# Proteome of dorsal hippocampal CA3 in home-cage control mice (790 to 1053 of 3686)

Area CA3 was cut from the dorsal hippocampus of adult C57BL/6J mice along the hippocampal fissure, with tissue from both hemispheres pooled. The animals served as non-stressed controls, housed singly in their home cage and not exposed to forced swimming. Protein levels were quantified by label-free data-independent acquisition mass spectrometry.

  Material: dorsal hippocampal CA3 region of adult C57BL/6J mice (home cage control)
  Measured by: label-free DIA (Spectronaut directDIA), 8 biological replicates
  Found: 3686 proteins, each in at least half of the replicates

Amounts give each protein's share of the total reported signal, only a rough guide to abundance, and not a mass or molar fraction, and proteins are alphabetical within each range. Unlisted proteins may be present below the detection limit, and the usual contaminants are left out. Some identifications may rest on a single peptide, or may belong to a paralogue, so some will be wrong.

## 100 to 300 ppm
gene_name	protein_name
Abi1	Abl interactor 1
Acaa2	3-ketoacyl-CoA thiolase, mitochondrial
Acadl	Long-chain specific acyl-CoA dehydrogenase, mitochondrial
Acsbg1	Long-chain-fatty-acid--CoA ligase ACSBG1
Actn4	Alpha-actinin-4
Adh5	Alcohol dehydrogenase class-3
Afg3l2	Mitochondrial inner membrane m-AAA protease component AFG3L2
Agap2	Arf-GAP with GTPase, ANK repeat and PH domain-containing protein 2
Agpat1	1-acyl-sn-glycerol-3-phosphate acyltransferase alpha
Aifm1	Apoptosis-inducing factor 1, mitochondrial
Akap5	A-kinase anchor protein 5
Alcam	CD166 antigen
Aldh3a2	Aldehyde dehydrogenase family 3 member A2
Ampd2	AMP deaminase 2
Angel2	Protein angel homolog 2
Anxa11	Annexin A11
Anxa7	Annexin A7
Ap3m2	AP-3 complex subunit mu-2
Apoo	MICOS complex subunit Mic26
Arf5	ADP-ribosylation factor 5
Arhgdia	Rho GDP-dissociation inhibitor 1
Arl3	ADP-ribosylation factor-like protein 3
Arl6ip5	PRA1 family protein 3
Arpc5	Actin-related protein 2/3 complex subunit 5
Aspa	Aspartoacylase
Ass1	Argininosuccinate synthase
Atic	Bifunctional purine biosynthesis protein ATIC
Atl1	Atlastin-1
Atp1b3	Sodium/potassium-transporting ATPase subunit beta-3
Atp2b4	Plasma membrane calcium-transporting ATPase 4
Blmh	Bleomycin hydrolase
Bphl	Serine hydrolase BPHL
Bpnt1	3'(2'),5'-bisphosphate nucleotidase 1
Brk1	Protein BRICK1
C1qbp	Complement component 1 Q subcomponent-binding protein, mitochondrial
C1qc	Complement C1q subcomponent subunit C
Cab39	Calcium-binding protein 39
Cacna2d3	Voltage-dependent calcium channel subunit alpha-2/delta-3
Camk1d	Calcium/calmodulin-dependent protein kinase type 1D
Camk2g	Calcium/calmodulin-dependent protein kinase type II subunit gamma
Capns1	Calpain small subunit 1
Cd200	OX-2 membrane glycoprotein
Cdc37	Hsp90 co-chaperone Cdc37
Chchd3	MICOS complex subunit Mic19
Ckm	Creatine kinase M-type
Clasp2	CLIP-associating protein 2
Clu	Clusterin
Cnksr2	Connector enhancer of kinase suppressor of ras 2
Cops8	COP9 signalosome complex subunit 8
Copz1	Coatomer subunit zeta-1
Crk	Adapter molecule crk
Cse1l	Exportin-2
Csnk2a1	Casein kinase II subunit alpha
Csnk2b	Casein kinase II subunit beta
Cst3	Cystatin-C
Ctnna2	Catenin alpha-2
Ctnnb1	Catenin beta-1
Cyb5r3	NADH-cytochrome b5 reductase 3
Cyfip1	Cytoplasmic FMR1-interacting protein 1
Dctn1	Dynactin subunit 1
Decr1	2,4-dienoyl-CoA reductase [(3E)-enoyl-CoA-producing], mitochondrial
Dgkb	Diacylglycerol kinase beta
Dgkg	Diacylglycerol kinase gamma
Dhx9	ATP-dependent RNA helicase A
Dlg3	Disks large homolog 3
Dnm3	Dynamin-3
Dusp3	Dual specificity protein phosphatase 3
Dync1i1	Cytoplasmic dynein 1 intermediate chain 1
Dynlrb1	Dynein light chain roadblock-type 1
Dynlt3	Dynein light chain Tctex-type 3
Eif3c	Eukaryotic translation initiation factor 3 subunit C
Eif4b	Eukaryotic translation initiation factor 4B
Eif4h	Eukaryotic translation initiation factor 4H
Elavl1	ELAV-like protein 1
Elmo2	Engulfment and cell motility protein 2
Elob	Elongin-B
Epha4	Ephrin type-A receptor 4
Epn1	Epsin-1
Eprs1	Bifunctional glutamate/proline--tRNA ligase
Erc2	ERC protein 2
Fahd2a	Oxaloacetate tautomerase Fahd2a, mitochondrial
Fbxl16	F-box/LRR-repeat protein 16
Fis1	Mitochondrial fission 1 protein
Gap43	Neuromodulin
Gdpd1	Lysophospholipase D GDPD1
Gk	Glycerol kinase
Gna11	Guanine nucleotide-binding protein subunit alpha-11
Gna13	Guanine nucleotide-binding protein subunit alpha-13
Gnai2	Guanine nucleotide-binding protein G(i) subunit alpha-2
Gng2	Guanine nucleotide-binding protein G(I)/G(S)/G(O) subunit gamma-2
Gng3	Guanine nucleotide-binding protein G(I)/G(S)/G(O) subunit gamma-3
Gpc1	Glypican-1
Gpr158	Metabotropic glycine receptor
Gpx4	Phospholipid hydroperoxide glutathione peroxidase GPX4
Grin2b	Glutamate receptor ionotropic, NMDA 2B
Gsr	Glutathione reductase, mitochondrial
Hadh	Hydroxyacyl-coenzyme A dehydrogenase, mitochondrial
Hars1	Histidine--tRNA ligase, cytoplasmic
Hexb	Beta-hexosaminidase subunit beta
Hgs	Hepatocyte growth factor-regulated tyrosine kinase substrate
Hibadh	3-hydroxyisobutyrate dehydrogenase, mitochondrial
Hnrnpa1	Heterogeneous nuclear ribonucleoprotein A1
Hnrnpab	Heterogeneous nuclear ribonucleoprotein A/B
Hnrnpul2	Heterogeneous nuclear ribonucleoprotein U-like protein 2
Homer3	Homer protein homolog 3
Hp1bp3	Heterochromatin protein 1-binding protein 3
Hsd17b10	3-hydroxyacyl-CoA dehydrogenase type-2
Hyou1	Hypoxia up-regulated protein 1
Idh2	Isocitrate dehydrogenase [NADP], mitochondrial
Itpka	Inositol-trisphosphate 3-kinase A
Kcnma1	Calcium-activated potassium channel subunit alpha-1
Kcnq2	Potassium voltage-gated channel subfamily KQT member 2
Khsrp	Far upstream element-binding protein 2
Kif1a	Kinesin-like protein KIF1A
Lingo1	Leucine-rich repeat and immunoglobulin-like domain-containing nogo receptor-interacting protein 1
Lmnb2	Lamin-B2
Lrrc57	Leucine-rich repeat-containing protein 57
Lrrc59	Leucine-rich repeat-containing protein 59
Lypla2	Acyl-protein thioesterase 2
M6pr	Cation-dependent mannose-6-phosphate receptor
Madd	MAP kinase-activating death domain protein
Maob	Amine oxidase [flavin-containing] B
Marcks	Myristoylated alanine-rich C-kinase substrate
Mat2a	S-adenosylmethionine synthase isoform type-2
Mat2b	Methionine adenosyltransferase 2 subunit beta
Matr3	Matrin-3
Me1	NADP-dependent malic enzyme
Me3	NADP-dependent malic enzyme, mitochondrial
Micos13	MICOS complex subunit MIC13
Mob4	MOB-like protein phocein
Mocs3	Adenylyltransferase and sulfurtransferase MOCS3
Mpc2	Mitochondrial pyruvate carrier 2
Mtch1	Mitochondrial carrier homolog 1
Mtcl3	Microtubule cross-linking factor 3
Mthfd1	C-1-tetrahydrofolate synthase, cytoplasmic
Mthfd1l	Monofunctional C1-tetrahydrofolate synthase, mitochondrial
Mtrex	Exosome RNA helicase MTR4
Mtx2	Metaxin-2
Myadm	Myeloid-associated differentiation marker
Myef2	Myelin expression factor 2
Myh10	Myosin-10
Myh9	Myosin-9
Nbea	Neurobeachin
Nceh1	Neutral cholesterol ester hydrolase 1
Nckipsd	NCK-interacting protein with SH3 domain
Ndufa6	NADH dehydrogenase [ubiquinone] 1 alpha subcomplex subunit 6
Ndufa7	NADH dehydrogenase [ubiquinone] 1 alpha subcomplex subunit 7
Ndufa8	NADH dehydrogenase [ubiquinone] 1 alpha subcomplex subunit 8
Ndufs4	NADH dehydrogenase [ubiquinone] iron-sulfur protein 4, mitochondrial
Necab2	N-terminal EF-hand calcium-binding protein 2
Nptxr	Neuronal pentraxin receptor
Nt5c	5'(3')-deoxyribonucleotidase, cytosolic type
Osbpl1a	Oxysterol-binding protein-related protein 1
P4hb	Protein disulfide-isomerase
Pa2g4	Proliferation-associated protein 2G4
Pacs1	Phosphofurin acidic cluster sorting protein 1
Pakap	PALM2-AKAP2 fusion protein
Papss1	Bifunctional 3'-phosphoadenosine 5'-phosphosulfate synthase 1
Pccb	Propionyl-CoA carboxylase beta chain, mitochondrial
Pck2	Phosphoenolpyruvate carboxykinase [GTP], mitochondrial
Pclo	Protein piccolo
Pcp4	Calmodulin regulator protein PCP4
Pdcd6	Programmed cell death protein 6
Pdk3	[Pyruvate dehydrogenase (acetyl-transferring)] kinase isozyme 3, mitochondrial
Pepd	Xaa-Pro dipeptidase
Pgd	6-phosphogluconate dehydrogenase, decarboxylating
Phactr1	Phosphatase and actin regulator 1
Phyhipl	Phytanoyl-CoA hydroxylase-interacting protein-like
Pip4k2b	Phosphatidylinositol 5-phosphate 4-kinase type-2 beta
Pkp4	Plakophilin-4
Plpbp	Pyridoxal phosphate homeostasis protein
Plppr4	Phospholipid phosphatase-related protein type 4
Plxna4	Plexin-A4
Ppm1h	Protein phosphatase 1H
Ppp2r5c	Serine/threonine-protein phosphatase 2A 56 kDa regulatory subunit gamma isoform
Ppp2r5e	Serine/threonine-protein phosphatase 2A 56 kDa regulatory subunit epsilon isoform
Prep	Prolyl endopeptidase
Prkcd	Protein kinase C delta type
Prkcsh	Glucosidase 2 subunit beta
Prps1	Ribose-phosphate pyrophosphokinase 1
Prxl2b	Prostamide/prostaglandin F synthase
Psd3	PH and SEC7 domain-containing protein 3
Psma7	Proteasome subunit alpha type-7
Psmb4	Proteasome subunit beta type-4
Psmb5	Proteasome subunit beta type-5
Psmb7	Proteasome subunit beta type-7
Psmc3	26S proteasome regulatory subunit 6A
Psmc4	26S proteasome regulatory subunit 6B
Psmc6	26S proteasome regulatory subunit 10B
Psmd2	26S proteasome non-ATPase regulatory subunit 2
Ptpn11	Tyrosine-protein phosphatase non-receptor type 11
Rab10	Ras-related protein Rab-10
Rab11b	Ras-related protein Rab-11B
Rab3b	Ras-related protein Rab-3B
Rab3gap2	Rab3 GTPase-activating protein non-catalytic subunit
Rab5a	Ras-related protein Rab-5A
Ranbp1	Ran-specific GTPase-activating protein
Rbm14	RNA-binding protein 14
Rdh14	Retinol dehydrogenase 14
Rgs14	Regulator of G-protein signaling 14
Rhog	Rho-related GTP-binding protein RhoG
Rhot1	Mitochondrial Rho GTPase 1
Rims1	Regulating synaptic membrane exocytosis protein 1
Rnh1	Ribonuclease inhibitor
Rnpep	Aminopeptidase B
Rock2	Rho-associated protein kinase 2
Rpl17	Large ribosomal subunit protein uL22
Rpl31	Large ribosomal subunit protein eL31
Rpl34	Large ribosomal subunit protein eL34
Rpl35	Large ribosomal subunit protein uL29
Rpl36a	Large ribosomal subunit protein eL42
Rpl4	Large ribosomal subunit protein uL4
Rpl8	Large ribosomal subunit protein uL2
Rpn1	Dolichyl-diphosphooligosaccharide--protein glycosyltransferase subunit 1
Rps10	Small ribosomal subunit protein eS10
Rps12	Small ribosomal subunit protein eS12
Rps17	Small ribosomal subunit protein eS17
Rps20	Small ribosomal subunit protein uS10
Rps26	Small ribosomal subunit protein eS26
Rps28	Small ribosomal subunit protein eS28
Rtcb	RNA-splicing ligase RtcB homolog
Sbf1	Myotubularin-related protein 5
Scamp1	Secretory carrier-associated membrane protein 1
Sec22b	Vesicle-trafficking protein SEC22b
Sec23a	Protein transport protein Sec23A
Septin11	Septin-11
Septin2	Septin-2
Set	Protein SET
Sfpq	Splicing factor, proline- and glutamine-rich
Shank1	SH3 and multiple ankyrin repeat domains protein 1
Shank3	SH3 and multiple ankyrin repeat domains protein 3
Slc25a13	Electrogenic aspartate/glutamate antiporter SLC25A13, mitochondrial
Sms	Spermine synthase
Snap47	Synaptosomal-associated protein 47
Snd1	Staphylococcal nuclease domain-containing protein 1
Snta1	Alpha-1-syntrophin
Src	Proto-oncogene tyrosine-protein kinase Src
Srm	Spermidine synthase
Srr	Serine racemase
Srsf3	Serine/arginine-rich splicing factor 3
Strn	Striatin
Stxbp5	Syntaxin-binding protein 5
Synpo	Synaptopodin
Syt12	Synaptotagmin-12
Thop1	Thimet oligopeptidase
Timm13	Mitochondrial import inner membrane translocase subunit Tim13
Tmem33	Transmembrane protein 33
Tollip	Toll-interacting protein
Tomm22	Mitochondrial import receptor subunit TOM22 homolog
Tomm34	Mitochondrial import receptor subunit TOM34
Trappc3	Trafficking protein particle complex subunit 3
Tst	Thiosulfate sulfurtransferase
Ttyh1	Protein tweety homolog 1
Tuba8	Tubulin alpha-8 chain
Txlna	Alpha-taxilin
Ube2k	Ubiquitin-conjugating enzyme E2 K
Unc13a	Protein unc-13 homolog A
Usp9x	Ubiquitin carboxyl-terminal hydrolase 9X
Vapb	Vesicle-associated membrane protein-associated protein B
Vps26b	Vacuolar protein sorting-associated protein 26B
Vps29	Vacuolar protein sorting-associated protein 29
Wdr37	WD repeat-containing protein 37
Ykt6	Synaptobrevin homolog YKT6
Znf638	Zinc finger protein 638